Title: Slc66a2 – Solute carrier family 66 member 2, Mus musculus

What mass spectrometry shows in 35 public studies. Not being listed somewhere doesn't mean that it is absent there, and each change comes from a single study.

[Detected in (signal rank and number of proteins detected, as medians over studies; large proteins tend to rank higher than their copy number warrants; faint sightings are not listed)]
- kidney glomerulus  rank 2800 of 8800 (1 study)
- dorsal root ganglion  rank 3100 of 7900 (3 studies, 3000 to 3800)
- femur  rank 2800 of 6200 (1 study)
- primary neurons  rank 3700 of 9200 (1 study)
- pelvis  rank 3000 of 6100 (1 study)
- pancreas  rank 3500 of 7400 (2 studies, 3400 to 3600)
- liver  rank 3400 of 6200 (15 studies, middle half 2700 to 4100)
- intestinal epithelial cells  rank 3900 of 7300 (1 study)
- cortical neurons  rank 3400 of 5400 (1 study)
- hepatocytes  rank 4300 of 7700 (2 studies, 3400 to 5100)
- liver sinusoidal endothelial cells  rank 4100 of 6500 (1 study)
- forearm bone  rank 4000 of 6400 (1 study)
- cultured microglia  rank 4500 of 7000 (1 study)
- spleen  rank 5400 of 8600 (2 studies, 4900 to 5900)
- embryonic fibroblasts  rank 5500 of 8500 (2 studies)
- fibroblasts  rank 5300 of 7900 (1 study)

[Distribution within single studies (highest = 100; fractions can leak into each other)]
- cultured microglia 100, BV-2 cells 5
- dorsal root ganglion 100, paw skin 41

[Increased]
- 32 °C vs 37 °C, both in 350 mOsm/l medium [quiescent primary lung fibroblasts from mice, grown to confluence in culture]: 1.8x (n=2)

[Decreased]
- LPS (24 h) vs untreated, in Kdm5b knockout cells [immortalized adult-derived mouse microglial (IMG) cells]: 1.7x (n=3)

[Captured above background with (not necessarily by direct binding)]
- LysoTag (L+) lysosome IP vs control (L-) IP [lysosome immunoprecipitates from liver of adult mice]: 36x (n=3)

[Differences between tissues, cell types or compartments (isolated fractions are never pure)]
- dorsal spinal cord vs dorsal root ganglia [Mus musculus]: quantified only in DRG (n=6)

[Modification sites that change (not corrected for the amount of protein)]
- S110 phosphorylation (Q80XM9): long-acting glucagon analogue vs vehicle, chow diet [liver of mice]: 2.2x higher (n=4)